== tif-51 Eukaryotic translation initiation factor 5A in Neurospora crassa ==

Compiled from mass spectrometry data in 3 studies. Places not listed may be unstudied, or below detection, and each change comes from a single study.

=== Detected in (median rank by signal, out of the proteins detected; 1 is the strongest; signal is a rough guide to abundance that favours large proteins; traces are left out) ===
• conidia	#110 of 3600 (1 study)
• cultured cells	#130 of 3200 (2 studies, 110 to 140)
• mycelium	#220 of 3600 (1 study)